Haloferax volcanii ilvD, dihydroxy-acid dehydratase

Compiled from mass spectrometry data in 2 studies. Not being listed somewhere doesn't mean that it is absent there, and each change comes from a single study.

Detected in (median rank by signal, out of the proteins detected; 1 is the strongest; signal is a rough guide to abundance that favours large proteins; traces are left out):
- cultured cells [rank 550 of 2200 (1 study)]

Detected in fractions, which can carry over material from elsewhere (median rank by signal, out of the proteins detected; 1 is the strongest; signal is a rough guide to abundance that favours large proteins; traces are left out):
- cultured cells, soluble fraction [rank 140 of 2200 (1 study)]
- cultured cells, membranes [rank 340 of 2200 (1 study)]